**Adipose-secreted signaling protein (Adissp) in Mus musculus**

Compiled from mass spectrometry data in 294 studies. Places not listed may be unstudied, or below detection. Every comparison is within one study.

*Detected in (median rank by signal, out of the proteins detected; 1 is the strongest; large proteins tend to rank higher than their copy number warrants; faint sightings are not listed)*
round spermatids	#340 of 6100 (2 studies, 260 to 410)
adipose tissue	#590 of 6500 (1 study)
lung adenocarcinoma cells	#700 of 5500 (1 study)
testis	#740 of 5500 (6 studies, 440 to 2600)
cultured hippocampal neurons	#770 of 4400 (1 study)
peritoneal macrophages	#1200 of 6800 (1 study)
nucleus accumbens	#950 of 3600 (2 studies, 810 to 1100)
hypothalamus	#1200 of 5000 (8 studies, middle half 1100 to 1600)
spinal cord stem cell cultures	#1600 of 7700 (1 study)
primary neurons	#1700 of 9200 (1 study)
peripheral nerve	#1000 of 2900 (1 study)
brown adipose tissue	#1300 of 5000 (8 studies, middle half 760 to 1700)
subcutaneous adipose tissue	#1500 of 6200 (2 studies, 1100 to 1900)
forebrain excitatory neurons	#1300 of 4700 (1 study)
spermatocytes	#1600 of 7000 (1 study)
visceral adipose tissue	#1600 of 6300 (2 studies, 1200 to 1900)
brainstem	#1400 of 5000 (2 studies, 1400 to 1500)
immortalized bone marrow-derived macrophages	#1400 of 4400 (5 studies, 1100 to 2500)
subcutaneous white adipose tissue	#1700 of 6100 (3 studies, 1500 to 2300)
CGR8 cells	#1700 of 6000 (1 study)
neuroblastoma tumor	#2000 of 8200 (2 studies, 1400 to 2600)
spinal cord	#1400 of 3400 (4 studies, 740 to 2400)
epididymal white adipose tissue	#1700 of 4800 (3 studies, 1400 to 3000)
Hoxb8-derived macrophages	#1600 of 4300 (1 study)
striatum	#1600 of 4600 (4 studies, 1000 to 3000)
cerebellum	#1900 of 6000 (5 studies, 1600 to 3800)
3T3-L1 adipocytes	#1200 of 2200 (1 study)
hippocampal neurons	#2200 of 7300 (2 studies, 1200 to 3200)
BV-2 cells	#2200 of 7100 (2 studies, 1400 to 3000)
Hoxb8 progenitor cells	#1900 of 4800 (1 study)
cortico-hippocampal neurons	#1700 of 3800 (1 study)
forebrain	#1200 of 1800 (1 study)
sciatic nerve	#1700 of 3800 (2 studies, 1200 to 2300)
gonadal white adipocytes	#2500 of 7600 (1 study)
medial prefrontal cortex	#1400 of 2400 (1 study)
blood progenitor cells	#2700 of 8300 (1 study)
small cell lung cancer cells	#2200 of 5700 (1 study)
bone marrow neutrophils	#1900 of 4000 (3 studies, 1400 to 1900)
lung neutrophils	#1900 of 4000 (2 studies, 1600 to 2100)
muscle stem cells	#2300 of 5900 (2 studies, 1900 to 2700)
brain	#2300 of 5800 (26 studies, middle half 1600 to 2900)
cortex	#2000 of 4200 (3 studies, 1300 to 2200)
cerebral cortex	#2300 of 5800 (10 studies, middle half 2000 to 2700)
iKras PDAC cells	#2200 of 5100 (1 study)
primary myoblasts	#2400 of 6000 (1 study)
bone marrow	#2700 of 7600 (2 studies, 2100 to 3300)
head	#2400 of 5800 (1 study)
cortical neurons	#2300 of 5500 (5 studies, 2200 to 4000)
spleen	#2800 of 8100 (5 studies, 2000 to 4200)
spermatogonia	#2700 of 7300 (1 study)
bone marrow-derived macrophages	#2500 of 6200 (6 studies, 1700 to 3200)
natural killer cells	#2200 of 4600 (1 study)
blood plasma	#1600 of 2400 (1 study)
gonadal adipose tissue	#2600 of 6400 (1 study)
tenocytes	#2600 of 6200 (1 study)
mammary tumor cells	#1700 of 2700 (1 study)
spinal cord macrophages	#3100 of 8400 (1 study)
alveolar macrophages	#2100 of 4000 (1 study)
CD4+ T cells	#2600 of 5900 (4 studies, 2100 to 5000)
cultured microglia	#2900 of 7000 (1 study)
hippocampus	#2400 of 4800 (27 studies, middle half 2000 to 2600)
ventral tegmental area	#2000 of 3200 (1 study)
Pfa1 cells	#2200 of 4100 (1 study)
embryonic cerebral cortex	#2800 of 6200 (2 studies, 2300 to 3200)
Hepa 1-6 cells	#3100 of 7800 (1 study)
frontal cortex	#2300 of 4200 (1 study)
CLU177 cells	#2300 of 4100 (1 study)
hepatoma cells	#3300 of 8600 (1 study)
embryonic fibroblasts	#2500 of 4800 (14 studies, middle half 2300 to 3200)
Hoxb8-derived neutrophils	#2300 of 3900 (1 study)
embryonic stem cells	#2600 of 5200 (18 studies, middle half 2400 to 2900)
jejunum	#3200 of 7600 (2 studies, 1600 to 4800)
prefrontal cortex	#3000 of 6400 (1 study)
Ba/F3 cells	#2800 of 5700 (1 study)
GT1-7 cells	#2300 of 3700 (1 study)
dentate gyrus	#2600 of 4700 (1 study)
blood myeloid cells	#2900 of 6000 (1 study)
T cells	#3300 of 7400 (1 study)
cortical cultures	#2500 of 4200 (1 study)
submandibular gland	#2400 of 3900 (1 study)
tendon	#2400 of 3600 (1 study)
AML12 cells	#2900 of 5600 (2 studies, 2000 to 3800)
RAW264.7 cells	#2600 of 4500 (2 studies, 1700 to 3600)
ovary	#3300 of 6900 (2 studies, 3000 to 3500)
retinal progenitor cells	#2700 of 4700 (1 study)
immortalized macrophages	#2800 of 4900 (1 study)
preosteoclasts	#3000 of 5600 (1 study)
corpus callosum	#2900 of 5100 (2 studies, 2000 to 3700)
colon (Mus musculus with Citrobacter rodentium)	#2800 of 4700 (1 study)
thymus	#3100 of 5700 (2 studies, 2500 to 3700)
peritoneal exudate cells	#2800 of 4700 (1 study)
bone marrow pro/pre-B cells	#2700 of 4200 (1 study)
cortical cultures (Mus musculus with Human alphaherpesvirus 1)	#2600 of 4100 (1 study)
splenic red pulp macrophages	#3300 of 6400 (1 study)
right atrium	#3100 of 5500 (1 study)
kidney	#3400 of 6600 (8 studies, middle half 2900 to 4200)
NIH-3T3 cells	#2800 of 4600 (4 studies, 2600 to 3600)
calvarial osteoblasts	#2900 of 4800 (1 study)
pancreas	#3600 of 7400 (2 studies, 2400 to 4900)
left atrium	#3100 of 5500 (1 study)
blood basophils	#2600 of 3700 (1 study)
gastruloids	#3000 of 5000 (1 study)
lung	#3500 of 6600 (5 studies, 3400 to 5900)
sublingual gland	#2700 of 3900 (1 study)
pericytes	#3000 of 5000 (1 study)
astrocytes	#3600 of 6800 (2 studies, 3300 to 3800)
leukemia stem cells	#3400 of 6100 (2 studies, 1600 to 5200)
pancreatic islets	#4000 of 8500 (2 studies, 3700 to 4300)
cardiac outflow tract	#3400 of 6200 (1 study)
microglia	#3400 of 6100 (6 studies, 1200 to 5800)
AML cells	#3300 of 5600 (1 study)
cancer-associated fibroblasts	#3300 of 5500 (1 study)
thalamus	#4200 of 8800 (1 study)
left ventricle	#3200 of 4900 (1 study)
LLC cells	#3400 of 5500 (1 study)
right ventricle	#3300 of 5100 (1 study)
femur	#3700 of 6200 (1 study)
MH22a cells	#3800 of 6300 (1 study)
retina	#3800 of 6100 (5 studies, 2400 to 4700)
CD8+ T cells	#4000 of 6800 (6 studies, 2700 to 4400)
BMA3.1A7 cells	#3600 of 5500 (1 study)
podocytes	#4200 of 7400 (1 study)
intestinal epithelial cells	#4200 of 7300 (1 study)
MutuDC cells	#3900 of 6400 (1 study)
colon	#4700 of 8800 (3 studies, 4300 to 4900)
pancreatic cancer cells	#4200 of 7100 (1 study)
heart	#4100 of 6800 (2 studies, 3900 to 4400)
forearm bone	#4000 of 6400 (1 study)
spinal cord neural stem cells	#3800 of 5400 (1 study)
Th2 cells	#4500 of 7200 (1 study)
liver	#4400 of 6900 (6 studies, 3700 to 5300)
cytotoxic T cells	#4300 of 6600 (1 study)
activated B cells	#4700 of 7800 (2 studies, 4600 to 4800)
mini-oocytes	#4200 of 6000 (1 study)
thoracic aorta	#4800 of 7900 (1 study)
B cells	#4600 of 6800 (2 studies, 4100 to 5100)
large intestine	#5000 of 7300 (1 study)
fibroblasts	#5300 of 7900 (1 study)

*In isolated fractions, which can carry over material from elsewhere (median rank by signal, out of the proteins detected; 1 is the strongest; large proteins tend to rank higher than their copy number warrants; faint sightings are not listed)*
cerebral cortex, cytosol	#1300 of 8200 (1 study)
hippocampus, cytosol	#1600 of 7800 (1 study)
bone marrow neutrophils, neutrophil extracellular traps	#1200 of 4600 (1 study)
bone marrow, cytoplasm	#1900 of 8000 (1 study)
gonadal white adipocytes, culture medium	#1900 of 6900 (1 study)
cerebral cortex, synaptosomes	#2300 of 8100 (1 study)

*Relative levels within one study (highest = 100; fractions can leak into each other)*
brain 100, kidney 37, liver 17
BV-2 cells 100, cultured microglia 28, microglia 15
brain 100, kidney 58, liver 42
subcutaneous white adipose tissue 100, brain 97, gonadal adipose tissue 85, bone marrow 61, down to liver 19
fractions of neural stem cells: cytosol 100, whole 52, nucleus 7
fractions of 4T1 cells: large extracellular vesicles 100, 2800 g pellet 72, small extracellular vesicles 54, motile vesicles 52, down to blebbisomes 47

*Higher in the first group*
4 weeks vs 1 week of age, in brain of C57BL/6J mice: 2x (n=9)
day 3 vs day 0 of reprogramming, wild-type, in mouse embryonic fibroblasts and early iPSC colonies during reprogramming with Yamanaka factors: 2.1x (n=3)
Slc6a6 (TauT) knockout vs wild type, in Lin-negative leukemia stem cells sorted from spleens of leukemic mice: 2.1x (n=5)
Pkp2 conditional knockout vs control, in right ventricle of mice: 1.3x (n=5)
early pachytene vs zygotene spermatocytes, in sorted male germ cells from mouse testis: 1.5x (n=3)
early diplotene vs late pachytene spermatocytes, in sorted male germ cells from mouse testis: 1.6x (n=3)
cold (5 °C) vs thermoneutral (30 °C), 3 weeks, in subcutaneous white adipose tissue of male C57BL/6J mice: 1.8x (n=5)
5% protein vs 20% protein diet, both high-carbohydrate, wild type, in white adipose tissue of mice: 3.1x (n=4)

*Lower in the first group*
Myc knockout vs control, in splenic follicular B cells from mice, sorted and activated in culture with anti-IgM and IL-4 for 24 h: 2x (n=3)
TLR9 ligand added vs none, in wild-type B cells stimulated with anti-IgM and anti-CD40, in splenic CD23+ B cells from mice, purified and stimulated in vitro: 1.3x (n=4)
high-fat diet vs normal chow diet, in interscapular brown adipose tissue of mice: 1.4x (n=4)
CYLD-deficient vs wild-type, day 3 of reprogramming, in mouse embryonic fibroblasts and early iPSC colonies during reprogramming with Yamanaka factors: 2.1x (n=3)
CYLD-deficient vs wild-type, day 4 of reprogramming, in mouse embryonic fibroblasts and early iPSC colonies during reprogramming with Yamanaka factors: 1.7x (n=3)
XO vs XX wild type, in female 1.8 XX mouse embryonic stem cells: 1.5x (n=6)
72 h vs 0 h, in mouse embryonic stem cell-derived gastruloids: 1.7x (n=3)
96 h vs 0 h, in mouse embryonic stem cell-derived gastruloids: 1.6x (n=3)
postnatal day 5 vs day 2, in oocytes isolated from mouse ovaries: 2.4x (n=6)
4 weeks vs 1 week of age, in spleen of C57BL/6J mice: 1.7x (n=10)
glutamatergic neuron-specific Fbxo7 knockout vs wild type, in synaptic membrane fraction from striatum of mice: 2.7x (n=3)
human aromatase overexpression (AROM+) vs wild type, in testis of 11-month-old male mice: 2.1x (n=3)
NHWD870 (4 mg/kg, 3 weeks) vs untreated, in testis of six-week-old male C57 mice: 1.4x (n=3)
high-fat diet vs control diet, in visceral white adipose tissue of adult male C57BL/6 mice: 2.7x (n=6)
high-fat diet in low responders vs control diet, in visceral white adipose tissue of adult male C57BL/6 mice: 1.8x (n=6)

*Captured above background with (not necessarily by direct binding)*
APEX2 labeling vs APEX2-negative control, in streptavidin pull-downs from medial forebrain bundle of adult mice with APEX2 expressed in dopaminergic neurons: quantified only in MFB APEX2 (n=4)
APEX2 labeling vs APEX2-negative control, in streptavidin pull-downs from striatum of adult mice with APEX2 expressed in dopaminergic neurons: quantified only in Str APEX2 (n=4)

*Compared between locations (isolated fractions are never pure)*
MoVes vs large EVs, in extracellular vesicles from mouse 4T1 breast cancer cells: 2.2x lower (n=3)
brain capillary fraction vs whole brain lysate, in Mus musculus: quantified only in whole brain (n=4)
isolated brain endothelial cells vs full brain tissue, in Mus musculus: 6.6x lower (n=4)
kidney vs brain, in Mus musculus: 2.7x lower (n=2)
kidney vs brain, in Mus musculus: 1.7x lower (n=2)
kidney vs liver, ZT4, in Mus musculus nuclear extract: quantified only in Kidney ZT4 (n=3)
kidney vs liver, ZT7, in Mus musculus nuclear extract: 5.2x higher (n=3)
kidney vs liver, ZT10, in Mus musculus nuclear extract: 4.6x higher (n=3)
Lgr5-high cells vs Lgr5-low cells, in Mus musculus: 1.5x higher (n=12)
liver vs brain, in Mus musculus: 5.9x lower (n=2)
liver vs brain, in Mus musculus: 2.4x lower (n=2)
lung vs liver, ZT7, in Mus musculus nuclear extract: 5.8x higher (n=3)
nucleus vs whole cell input, in mouse neural stem cells: 7.2x lower (n=4)
nucleus vs cytosol, in mouse neural stem cells: 14x lower (n=4)

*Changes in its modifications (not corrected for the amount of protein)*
T83 phosphorylation (Q9D1K7): TrkC D240A;D242A knock-in vs wild type, in cortex of 4-6 week-old mice: 1.5x lower (n=4)